# Arabidopsis thaliana LHCA3 (Photosystem I chlorophyll a/b-binding protein 3-1, chloroplastic) [Q9SY97]

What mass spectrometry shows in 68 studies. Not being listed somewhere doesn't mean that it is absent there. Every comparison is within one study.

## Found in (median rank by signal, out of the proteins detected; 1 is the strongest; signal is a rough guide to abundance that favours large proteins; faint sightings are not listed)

shoot; #42 of 4100 (6 studies, 23 to 650)
rosette; #44 of 3800 (3 studies, 36 to 91)
whole plant; #66 of 4800 (4 studies, 12 to 850)
leaf; #52 of 2500 (15 studies, middle half 32 to 89)
seedling; #120 of 3500 (18 studies, middle half 60 to 210)
seedling (Arabidopsis thaliana with Actinacidiphila bryophytorum); #99 of 2400 (1 study)
seedling (Arabidopsis thaliana with Actinacidiphila cocklensis); #100 of 2400 (1 study)
leaf epidermis (Arabidopsis thaliana with Fusarium graminearum); #140 of 3600 (1 study)
leaf epidermis; #160 of 3700 (1 study)
phyllosphere (Methylobacterium extorquens with Arabidopsis thaliana); #710 of 2200 (1 study)
root; #3400 of 5700 (4 studies, 390 to 4500)

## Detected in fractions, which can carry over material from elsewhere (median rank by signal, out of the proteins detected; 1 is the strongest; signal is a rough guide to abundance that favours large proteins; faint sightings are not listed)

shoot, thylakoids; #19 of 2600 (1 study)
leaf, thylakoid membranes; #17 of 1100 (3 studies, 9 to 22)
chloroplasts; #32 of 2000 (2 studies, 19 to 46)
thylakoid, stroma lamellae; #16 of 410 (1 study)
leaf, chloroplasts; #32 of 1400 (1 study)
leaf nuclei, nuclear extract; #50 of 1600 (1 study)
leaf, thylakoid BN-PAGE band 2; #31 of 440 (1 study)
leaf, thylakoid BN-PAGE band 3; #36 of 380 (1 study)
leaf, cell wall; #93 of 2300 (1 study)
leaf, endogenous peptides; #28 of 180 (1 study)
leaf, thylakoid BN-PAGE band 1; #47 of 460 (1 study)
thylakoid, grana; #38 of 240 (1 study)
leaf, membranes; #130 of 2000 (2 studies, 33 to 240)
inflorescence, nuclei-enriched extract; #190 of 3200 (1 study)
leaf, plasmodesmata; #45 of 150 (1 study)
root, plasma membrane; #440 of 4800 (1 study)
leaf, Golgi apparatus; #180 of 730 (1 study)

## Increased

YFP-AFP2 overexpression vs dwa1 dwa2 double mutant, both in dwa1 dwa2 background, in dry seeds of Arabidopsis thaliana: 26× (n=3)
8 h white light vs 0 h (etiolated), in whole seedlings of Arabidopsis thaliana Col-0 grown 3 days in the dark: 1.8× (n=3)
12 h white light vs 0 h (etiolated), in whole seedlings of Arabidopsis thaliana Col-0 grown 3 days in the dark: 2.3× (n=3)
24 h white light vs 0 h (etiolated), in whole seedlings of Arabidopsis thaliana Col-0 grown 3 days in the dark: 9.8× (n=3)
48 h white light vs 0 h (etiolated), in whole seedlings of Arabidopsis thaliana Col-0 grown 3 days in the dark: 24× (n=3); this study has 2 more such comparisons
light-grown vs dark-grown, in Arabidopsis thaliana cell suspension cultures: 25× (n=4)

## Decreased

ciaf1-1 mutant vs wild type Col-0, in leaves of mature rosette of Arabidopsis thaliana: 1.4× (n=2)
iron deficiency vs control, in rosette leaves of hydroponically grown Arabidopsis thaliana Col-0 plants: 3× (n=4)
simultaneous copper and iron deficiency vs control, in rosette leaves of hydroponically grown Arabidopsis thaliana Col-0 plants: 2.8× (n=4)
gun1-101 clpc1 double mutant (20 days) vs wild type (11 days), in seedlings of Arabidopsis thaliana Col-0: 4.9× (n=3)
bpg2-2 mutant vs wild type, in 3-day-old Arabidopsis thaliana seedlings: 2.1× (n=3)
heterozygous uS10c deletion vs wild type, in 3-day-old Arabidopsis thaliana seedlings: 2× (n=3)
bpg2 mutant with heterozygous uS10c deletion vs wild type, in 3-day-old Arabidopsis thaliana seedlings: 6× (n=3)
150 mM NaCl for 2 days vs untreated, in Col-0, in seedlings of Arabidopsis thaliana Col-0: 2.4× (n=3)
150 mM NaCl for 2 days vs untreated, in bes1-D, in seedlings of Arabidopsis thaliana bes1-D mutant: 2.2× (n=3)
rof1 rof2 double mutant vs wild type, both at 22 °C, in rof1 rof2 double mutant Arabidopsis thaliana seedlings vs wild-type Arabidopsis thaliana seedlings: 1.9× (n=3)
lincomycin vs untreated, in Col-0, in 6-day-old Arabidopsis thaliana Col-0 seedlings: 600× (n=3)
lincomycin vs untreated, in gun1-102 mutant, in 6-day-old Arabidopsis thaliana gun1-102 mutant seedlings: 460× (n=3)
var1-1 mutant vs wild type, under cold stress at 12 °C, in whole Arabidopsis thaliana plants: 150× (n=3)
proUBQ10::sfGFP-MfnG (OMY-producing) vs wild type, in shoots of 14-day-old Arabidopsis thaliana seedlings grown on MS Gelzan plates: 2.1× (n=3)
carbon starvation vs control with carbon, in Arabidopsis thaliana Col-0 plants: 2.3× (n=4)
nitrogen starvation vs control with nitrogen, in Arabidopsis thaliana Col-0 plants: 2.9× (n=4)
carbon starvation vs control with carbon, in atg5 knockout, in Arabidopsis thaliana plants: 4.7× (n=4)
nitrogen starvation vs control with nitrogen, in atg5 knockout, in Arabidopsis thaliana plants: 2.3× (n=4); this study has 4 more such comparisons